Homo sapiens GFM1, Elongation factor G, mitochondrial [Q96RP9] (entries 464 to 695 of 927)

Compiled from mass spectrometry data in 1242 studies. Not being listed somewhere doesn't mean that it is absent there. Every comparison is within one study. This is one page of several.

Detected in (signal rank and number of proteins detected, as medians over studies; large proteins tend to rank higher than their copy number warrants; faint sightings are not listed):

- cerebral organoids	rank 1700 of 6500 (6 studies, 720 to 2200)
- leukemic stem/progenitor cells	rank 1900 of 7800 (1 study)
- diffuse intrinsic pontine glioma cells	rank 1200 of 3300 (1 study)
- ovarian tumor	rank 1800 of 7300 (3 studies, 1200 to 2100)
- liver	rank 1500 of 4700 (20 studies, middle half 1300 to 1700)
- UPMD2 cells	rank 1200 of 3200 (1 study)
- KBM-7 cells	rank 1800 of 7500 (1 study)
- hepatic stellate cells	rank 1700 of 6400 (1 study)
- H460 cells	rank 1500 of 4800 (2 studies, 1300 to 1700)
- Caki-2 cells	rank 1200 of 3300 (1 study)
- Ewing sarcoma cells	rank 1800 of 7300 (1 study)
- Jurkat cells	rank 1700 of 6200 (17 studies, middle half 1300 to 2500)
- peripheral blood leukemia cells	rank 1600 of 5600 (3 studies, 1600 to 1700)
- dorsolateral prefrontal cortex	rank 1100 of 2800 (1 study)
- EBC-1 cells	rank 1800 of 7100 (1 study)
- white matter	rank 1800 of 6900 (1 study)
- A549-ACE2 cells (Homo sapiens with Severe acute respiratory syndrome-related coronavirus)	rank 1600 of 5700 (1 study)
- AMO-1 cells	rank 1600 of 5300 (1 study)
- H1944 cells	rank 1100 of 2700 (1 study)
- myocardium	rank 1100 of 2800 (1 study)
- DLD-1 cells	rank 1400 of 4200 (8 studies, middle half 1200 to 1500)
- HEL cells	rank 1600 of 5500 (1 study)
- macrophages	rank 1300 of 3600 (2 studies, 510 to 2100)
- nasal mucosa	rank 1400 of 4000 (1 study)
- QH cells	rank 1300 of 3500 (1 study)
- mesangial cells	rank 1800 of 6800 (1 study)
- colorectal adenoma	rank 1600 of 5200 (2 studies, 860 to 2300)
- PC-3 and PC-3M cells	rank 1100 of 2600 (1 study)
- H9 embryonic stem cells	rank 1500 of 4600 (1 study)
- substantia nigra	rank 1600 of 5000 (2 studies, 1300 to 1900)
- colon	rank 1500 of 4400 (7 studies, 900 to 2200)
- bile duct	rank 1500 of 4600 (1 study)
- DKFZ-BT66 cells	rank 1700 of 5700 (1 study)
- brown adipocytes	rank 1200 of 3100 (1 study)
- U2OS cells	rank 1600 of 5200 (18 studies, middle half 1300 to 1800)
- SiHa cells	rank 850 of 1400 (1 study)
- Hs 766T cells	rank 1100 of 2400 (2 studies, 1000 to 1200)
- WM-266-4 cells	rank 1100 of 2500 (1 study)
- colorectal tumor	rank 1400 of 4000 (5 studies, 1000 to 2000)
- brain organoids (Homo sapiens with Oropouche virus)	rank 1600 of 5200 (1 study)
- coronary artery endothelial cells	rank 1600 of 4700 (3 studies, 1200 to 1900)
- Huh-7 Lunet cells	rank 1200 of 2700 (1 study)
- VL-17A cells	rank 1800 of 6100 (1 study)
- cortical organoids	rank 1600 of 4900 (4 studies, 850 to 2000)
- blood platelets	rank 1500 of 4100 (1 study)
- frontal cortex	rank 1500 of 4100 (3 studies, 1000 to 1700)
- iPS cells	rank 1400 of 3800 (4 studies, 1200 to 1800)
- CuFi-5 cells	rank 1400 of 3700 (1 study)
- adrenal gland	rank 1800 of 6300 (3 studies, 1500 to 1900)
- peripheral blood AML blasts	rank 1700 of 5500 (1 study)
- CHP-212 cells	rank 1000 of 1900 (1 study)
- metastatic pancreatic ductal adenocarcinoma tumor	rank 1900 of 7000 (1 study)
- cardiac organoids	rank 1700 of 5200 (2 studies, 1400 to 2000)
- A549 cells (Homo sapiens with Influenza B virus)	rank 1700 of 5300 (1 study)
- HEK293 Flp-In cells	rank 2100 of 8400 (1 study)
- H4 neuroglioma cells	rank 1400 of 3500 (1 study)
- iPSC-derived myoblasts	rank 1800 of 5700 (1 study)
- mobilized peripheral blood CD34+ cells	rank 2100 of 8300 (1 study)
- microglia	rank 2000 of 7200 (1 study)
- activated CD4+ T cells	rank 1400 of 3400 (1 study)
- T cells	rank 1500 of 3900 (6 studies, 880 to 2000)
- SUIT-2 cells	rank 1100 of 2300 (2 studies, 1100 to 1200)
- jejunal mucosa	rank 1900 of 6400 (1 study)
- CD34+ hematopoietic stem/progenitor cells	rank 2000 of 7000 (1 study)
- jejunal enteroids	rank 2000 of 6700 (1 study)
- OV81.2 cells	rank 2000 of 7200 (1 study)
- prostate cancer organoids	rank 2000 of 7100 (1 study)
- pancreatic β-like cell spheroids	rank 1200 of 2400 (1 study)
- HMy2.C1R cells	rank 2100 of 7700 (1 study)
- dermal fibroblasts	rank 1800 of 5700 (9 studies, middle half 1800 to 2300)
- breast cell lines	rank 1200 of 2300 (1 study)
- oral squamous cell carcinoma	rank 1600 of 4600 (1 study)
- Ewing sarcoma xenograft tumors (Homo sapiens with Mus musculus)	rank 1800 of 5600 (1 study)
- ARPE-19 cells	rank 2000 of 6600 (2 studies, 1300 to 2600)
- paraganglioma	rank 1400 of 3500 (1 study)
- patient-derived glioblastoma cells	rank 1600 of 4100 (1 study)
- bronchoalveolar lavage fluid	rank 1700 of 4600 (1 study)
- 786-O cells	rank 1100 of 1900 (2 studies, 850 to 1300)
- visceral adipose tissue	rank 1200 of 2300 (1 study)
- PEER cells	rank 1400 of 3400 (1 study)
- thyroid gland	rank 1600 of 4100 (2 studies, 1400 to 1800)
- bone marrow mesenchymal stromal cells	rank 1700 of 4800 (2 studies, 1600 to 1900)
- skin organoid epidermis	rank 2100 of 7100 (1 study)
- naive T cells	rank 1800 of 5400 (1 study)
- cerebellum	rank 1500 of 3700 (3 studies, 1100 to 2700)
- Tig120 fibroblasts	rank 1400 of 3500 (1 study)
- pancreatic tumor	rank 2200 of 8200 (2 studies, 1900 to 2600)
- CD4+CCR6+ T cells	rank 1700 of 5000 (1 study)
- induced regulatory T cells	rank 1500 of 3500 (1 study)
- JSQ-3 cells	rank 1400 of 3300 (1 study)
- NCI-H2030 cells	rank 1900 of 5600 (2 studies, 1800 to 2000)
- midbrain organoids	rank 2000 of 6300 (1 study)
- hESC-derived organoids	rank 2100 of 7200 (1 study)
- anterior lens capsule	rank 1900 of 5500 (1 study)
- HPAF-II cells	rank 1300 of 2700 (3 studies, 1100 to 1600)
- hepatocyte spheroids	rank 1400 of 3200 (3 studies, 870 to 1600)
- peripheral blood mononuclear cells	rank 2000 of 6100 (4 studies, 860 to 3400)
- colon mucosa	rank 1500 of 3700 (4 studies, 820 to 1700)
- HFFF2 cells	rank 2100 of 6700 (1 study)
- skeletal muscle	rank 1400 of 3200 (7 studies, 540 to 2600)
- SK-MEL-239 cells	rank 1700 of 4700 (1 study)
- HFE cells	rank 1000 of 1700 (1 study)
- intestinal organoid monolayers (Homo sapiens with microbial community)	rank 2000 of 6300 (1 study)
- podocytes	rank 1400 of 2900 (1 study)
- Huh7 xenograft tumor (Homo sapiens with Mus musculus)	rank 1700 of 4400 (1 study)
- KGN cells	rank 1600 of 4100 (3 studies, 1300 to 2100)
- stem cell-derived cardiomyocyte aggregates	rank 1600 of 4000 (1 study)
- left atrial appendage	rank 1200 of 2200 (1 study)
- skin	rank 1900 of 5200 (3 studies, 1400 to 2800)
- hTERT-BJ-5ta fibroblasts	rank 1200 of 2300 (1 study)
- SNU-387 cells	rank 2100 of 6300 (2 studies, 1900 to 2200)
- neural progenitor cells	rank 2100 of 6500 (4 studies, 590 to 2400)
- ChiPS4 cells	rank 1600 of 3900 (1 study)
- differentiated neurons	rank 1500 of 3200 (1 study)
- C3A cells	rank 1500 of 3400 (1 study)
- tonsil	rank 1800 of 5000 (1 study)
- intermediate monocytes	rank 1700 of 4100 (1 study)
- RPE1 cells	rank 1400 of 3000 (5 studies, 880 to 1700)
- bone marrow stromal stem cells	rank 1600 of 3700 (1 study)
- pancreatic duct-like organoids	rank 1900 of 5200 (2 studies, 1700 to 2100)
- iPSC-derived midbrain dopaminergic neurons	rank 2200 of 6800 (2 studies, 1600 to 2700)
- CD8+ T cells	rank 1400 of 2900 (1 study)
- breast	rank 2100 of 6600 (2 studies, 1300 to 3000)
- keratinocytes	rank 1700 of 4100 (6 studies, 1100 to 2300)
- memory T cells	rank 2000 of 5500 (1 study)
- BxPC-3 cells	rank 1500 of 3300 (3 studies, 1200 to 1500)
- neurons	rank 2000 of 5800 (1 study)
- monocytes	rank 1700 of 3900 (1 study)
- neuroepithelial stem cells	rank 1500 of 3200 (1 study)
- CCRF-CEM cells	rank 1600 of 3600 (1 study)
- HFF-1 cells (Homo sapiens with Monkeypox virus)	rank 1500 of 3000 (1 study)
- PANC-1 and stellate cell co-culture	rank 1300 of 2200 (1 study)
- cerebral cortex	rank 2000 of 5600 (3 studies, 1900 to 2300)
- lentoid bodies	rank 2500 of 8700 (1 study)
- lung tumor	rank 1800 of 4700 (5 studies, 1300 to 1900)
- double-positive cells	rank 2000 of 5800 (1 study)
- Capan-2 cells	rank 1300 of 2400 (3 studies, 1100 to 1300)
- LM2 cells	rank 2300 of 7400 (1 study)
- hippocampal graft (Homo sapiens with Mus musculus)	rank 2400 of 7600 (1 study)
- hematopoietic stem cells	rank 1600 of 3500 (1 study)
- Flp-In 293 cells	rank 2400 of 7700 (1 study)
- skin fibroblasts	rank 1800 of 4400 (7 studies, 990 to 4400)
- ACHN cells	rank 1600 of 3400 (1 study)
- epidermal keratinocytes	rank 1600 of 3400 (2 studies, 1100 to 2000)
- SKOV3-IP1 cells	rank 2200 of 6300 (1 study)
- epidermis	rank 1400 of 2600 (1 study)
- ECRF24 cells	rank 1600 of 3300 (1 study)
- MOLT-16 cells	rank 1600 of 3400 (1 study)
- LOUCY cells	rank 1700 of 3600 (1 study)
- HSB-2 cells	rank 1600 of 3300 (1 study)
- H292 cells	rank 1200 of 1700 (1 study)
- skeletal muscle fibers	rank 1400 of 2400 (4 studies, 980 to 1600)
- chronic lymphocytic leukemia cells	rank 1800 of 3800 (3 studies, 1600 to 2200)
- iPSC-derived astrocytes (Homo sapiens with JC polyomavirus)	rank 2500 of 7600 (1 study)
- peripheral blood leukocytes	rank 1800 of 4100 (1 study)
- Expi293F cells	rank 1700 of 3400 (1 study)
- pancreatic tumor epithelium	rank 1600 of 3200 (1 study)
- premotor cortex	rank 1700 of 3700 (1 study)
- nasal epithelium ALI culture (Homo sapiens with Severe acute respiratory syndrome coronavirus 2)	rank 1900 of 4300 (1 study)
- HPB-ALL cells	rank 1600 of 3200 (1 study)
- 2102Ep cells	rank 1600 of 3200 (1 study)
- RCC4 cells	rank 2300 of 6300 (1 study)
- LGG275 astrocytoma cells	rank 2100 of 5300 (1 study)
- nasal epithelium ALI culture	rank 1900 of 4300 (1 study)
- MKN cells	rank 1400 of 2200 (1 study)
- CD34+ bone marrow cells	rank 1900 of 4100 (1 study)
- medulla oblongata	rank 1600 of 2900 (1 study)
- colon cancer cells	rank 2300 of 6100 (1 study)
- P12-ICHIKAWA cells	rank 1700 of 3300 (1 study)
- muscle-tendon tissue	rank 1600 of 3000 (1 study)
- iPSC-derived dopaminergic neurons	rank 2800 of 8800 (1 study)
- SUP-T1 cells	rank 1600 of 2700 (2 studies, 1500 to 1600)
- mesenchymal stem cells	rank 2100 of 4800 (4 studies, 1300 to 3700)
- amniotic fluid cells	rank 1600 of 2700 (1 study)
- olfactory neuroepithelial cells	rank 1600 of 2900 (1 study)
- lung adenocarcinoma cells	rank 2600 of 7100 (2 studies, 2000 to 3200)
- coronary artery smooth muscle cells	rank 1900 of 3700 (2 studies, 1400 to 2300)
- HPDE cells	rank 1500 of 2500 (1 study)
- NBL-S cells	rank 1900 of 3900 (1 study)
- RD cells (Homo sapiens with Enterovirus A71)	rank 1600 of 2600 (1 study)
- HEK293A cells	rank 2000 of 4400 (1 study)
- SCC61 cells	rank 1800 of 3300 (1 study)
- brainstem	rank 2000 of 4000 (1 study)
- SEM cells	rank 2800 of 8100 (1 study)
- placenta	rank 1600 of 2500 (1 study)
- trigeminal ganglion	rank 1500 of 2300 (1 study)
- HepaRG cells	rank 1500 of 2400 (1 study)
- hepatocyte-like cells	rank 1800 of 3300 (1 study)
- dental pulp stem cells	rank 2100 of 4400 (1 study)
- articular chondrocytes	rank 2700 of 7200 (1 study)
- TIG-3 cells	rank 2600 of 6700 (1 study)
- hepatic progenitor cells	rank 1900 of 3400 (1 study)
- placental villi	rank 1800 of 3200 (1 study)
- iris	rank 1700 of 2800 (1 study)
- bronchial epithelial cells	rank 2200 of 4600 (2 studies, 1800 to 2600)
- iPSC-derived midbrain progenitor cells	rank 2700 of 6700 (1 study)
- ALL-SIL cells	rank 1900 of 3300 (1 study)
- Patu-T cells	rank 1700 of 2800 (1 study)
- RPTEC/TERT1 cells	rank 2100 of 4000 (1 study)
- subcutaneous adipose tissue	rank 2100 of 3900 (3 studies, 1100 to 3400)
- dentate gyrus	rank 2300 of 4900 (1 study)
- stem cell-derived islets	rank 2300 of 4700 (1 study)
- ERα-CALUX cells	rank 2300 of 4700 (1 study)
- skeletal muscle myotubes	rank 1900 of 3400 (2 studies, 1500 to 2400)
- olfactory mucosa	rank 1900 of 3300 (1 study)
- bronchial epithelial cells (Homo sapiens with Severe acute respiratory syndrome-related coronavirus)	rank 2500 of 5400 (1 study)
- iPSC-derived cardioids	rank 2300 of 4600 (1 study)
- SGBS preadipocytes	rank 1700 of 2600 (1 study)
- intracellular in epithelial cells (Pseudomonas aeruginosa with Homo sapiens)	rank 2200 of 4200 (1 study)
- intrahepatic cholangiocarcinoma cell lines	rank 1700 of 2700 (1 study)
- entorhinal cortex	rank 2300 of 4800 (1 study)
- SK-OV-3 cells	rank 2400 of 4800 (3 studies, 2000 to 2500)
- pancreatic ductal adenocarcinoma xenograft (Homo sapiens with Mus musculus)	rank 1800 of 2800 (1 study)
- cardiac fibroblasts	rank 2100 of 3900 (1 study)
- HGEK-16 gingival keratinocytes (Homo sapiens with Aggregatibacter actinomycetemcomitans)	rank 2000 of 3300 (1 study)
- bronchial epithelial cells (Homo sapiens with Severe acute respiratory syndrome coronavirus 2)	rank 2500 of 5400 (1 study)
- HGEK-16 gingival keratinocytes (Homo sapiens with Aggregatibacter aphrophilus)	rank 2000 of 3300 (1 study)
- exocrine pancreas parenchyma	rank 1700 of 2500 (1 study)
- HCT-15 cells	rank 2600 of 5900 (2 studies, 1100 to 4200)
- IMR-90 cells	rank 3000 of 7500 (1 study)
- HGEK-16 gingival keratinocytes	rank 1900 of 3100 (1 study)
- endometrium	rank 2200 of 4000 (1 study)
- telencephalic organoids	rank 2700 of 5900 (1 study)
- low-density neutrophils	rank 2000 of 3200 (1 study)
- temporal cortex	rank 2400 of 4800 (2 studies, 2400 to 2500)
- HGEK-16 gingival keratinocytes (Homo sapiens with Aggregatibacter aphrophilus with Aggregatibacter actinomycetemcomitans)	rank 2000 of 3300 (1 study)
- thoracic aorta	rank 2900 of 6800 (1 study)
- bone marrow mesenchymal progenitor cells	rank 2100 of 3500 (1 study)
- conventional CD4+ T cells	rank 1900 of 3000 (1 study)
- aortic smooth muscle cells	rank 2600 of 5300 (1 study)
- thymus	rank 2000 of 3100 (1 study)
- BT40 cells	rank 2500 of 4600 (1 study)